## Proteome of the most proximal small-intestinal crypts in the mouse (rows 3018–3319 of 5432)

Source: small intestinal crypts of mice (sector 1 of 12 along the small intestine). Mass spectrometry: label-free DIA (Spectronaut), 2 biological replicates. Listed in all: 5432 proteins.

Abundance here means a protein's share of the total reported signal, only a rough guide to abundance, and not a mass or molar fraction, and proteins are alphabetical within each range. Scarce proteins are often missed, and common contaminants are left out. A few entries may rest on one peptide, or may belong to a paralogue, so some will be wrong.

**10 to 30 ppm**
- Aars2
- Aatf
- Abca3
- Abcb1b
- Abcf3
- Abcg5
- Abhd3
- Acbd3
- Acsl3
- Adap2
- Adi1
- Agk
- Agps
- Akap7
- Aldh1a7
- Aldh4a1
- Amfr
- Ankrd17
- Anxa6
- Arfgef2
- Arhgap17
- Arhgef1
- Arih1
- Armc1
- Asah2
- Aspscr1
- Atg4b
- Atp6v0a2
- Atp6v0c
- Babam1
- Babam2
- Baz1a
- Bcar1
- Bmp2k
- Brd2
- Brd3
- Btnl1
- Bud31
- Camsap3
- Capns1
- Card19
- Ccdc124
- Ccl9
- Cdc123
- Cdc16
- Cdc40
- Cdk4
- Ceacam1
- Cert1
- Ces1e
- Chid1
- Chmp2b
- Chmp6
- Clcc1
- Clic5
- Cnot3
- Cnp
- Commd2
- Cops3
- Cpsf3
- Cpsf4
- Crnkl1
- Ctps2
- Cul5
- Cwc22
- Cyp2c40
- Dab1
- Dcaf11
- Dcaf8
- Dctn5
- Ddx41
- Ddx47
- Defa24
- Dennd2d
- Dennd4c
- Dtd1
- Dync1li2
- Ehd4
- Elp2
- Emc10
- Endod1
- Enoph1
- Epb41l4b
- Erbin
- Exoc3l4
- Ezh2
- Fam241b
- Fbxo28
- Fmr1
- Fuca2
- Gak
- Gata4
- Gba1
- Gdi1
- Gemin2
- Glmp
- Gmpr2
- Golga7
- Gpat3
- Gtf2b
- Gtpbp1
- Guf1
- Hax1
- Hira
- Hmga2
- Hpf1
- Hsbp1
- Ifngr1
- Igf2bp3
- Il18
- Ilkap
- Ipo9
- Itpk1
- Kif2a
- L2hgdh
- Lactb2
- Lage3
- Larp7
- Lgals6
- Limk2
- Lpgat1
- Lrrc7
- Lss
- Luc7l3
- Ly6e
- Man2b2
- Man2c1
- Mars2
- Mcmbp
- Mfn2
- Mgat4a
- Mgme1
- Mical1
- Mlf2
- Mmgt1
- Mob2
- Mphosph10
- Mrpl33
- Mrrf
- Mrtfb
- Msi2
- Mtfr1l
- Mtif2
- Mtor
- Myef2
- Myl9
- Myo1e
- Naa25
- Naaladl1
- Napg
- Nat2
- Ncbp3
- Nckap1
- Ndufaf3
- Necap2
- Nemp1
- Nfkb1
- Ngef
- Nlrp6
- Nob1
- Nol11
- Npepl1
- Nploc4
- Nr3c1
- Nrf1
- Nudcd1
- Nudt7
- Nvl
- Osgep
- Oxnad1
- Ig kappa chain V-V region MOPC 149 (P01636)
- Ig kappa chain V-V region L6 (P01638)
- Ig kappa chain V-V region HP 91A3 (P01648)
- Ig heavy chain V region MOPC 21 (P01783)
- P2rx4
- Papola
- Papss1
- Parl
- Pbld2
- Pcmt1
- Pcyox1
- Pdcd2
- Pelp1
- Pex11b
- Pik3c2a
- Pin4
- Plbd2
- Pno1
- Pola2
- Pold3
- Polr1b
- Polr1e
- Polr1f
- Ppp1r14b
- Ppp6r3
- Ppwd1
- Prps2
- Psat1
- Psmd10
- Ptp4a2
- Ptpmt1
- Ptpn1
- Ptpn2
- Pwp1
- UPF0598 protein C8orf82 homolog (Q8VE95)
- Rab11fip1
- Rabif
- Rac2
- Rad21
- Rap2c
- Rbbp6
- Rbm19
- Rbm26
- Rbm7
- Rcl1
- Rcn1
- Rcor1
- Rela
- Rif1
- Rmdn1
- Rnf2
- Rock1
- Romo1
- Rpf2
- Rrp1
- Scamp2
- Scarb2
- Scfd2
- Scrn2
- Sdc4
- Sdsl
- Septin6
- Serinc3
- Setd3
- Sft2d1
- Shc1
- Shoc2
- Shtn1
- Sike1
- Slc11a2
- Slc25a16
- Slc35a2
- Slc4a4
- Slc9a3
- Smad2
- Smndc1
- Smpd4
- Sort1
- Spg7
- Srek1
- Stag2
- Stk24
- Stx6
- Supt6h
- Svil
- Swi5
- Sympk
- Tap1
- Tfip11
- Timmdc1
- Tmem115
- Tmem160
- Tmem186
- Tmem51
- Tmt1b
- Tnpo3
- Tollip
- Trim14
- Trmt5
- Trmt61a
- Ttll12
- Ube2s
- Ube4a
- Ublcp1
- Ubqln2
- Unc119b
- Uqcc2
- Use1
- Usf2
- Usp19
- Utp6
- Vars2
- Vdr
- Vma22
- Vps28
- Vps36
- Vps41
- Vsig10
- Washc1
- Wdhd1
- Wdr33
- Wdr48
- Wdr82
- Wfs1
- Wls
- Yif1a
- Ylpm1
- Zc3h15
- Zc3h18
- Zmym2
- Znf638
- Zzef1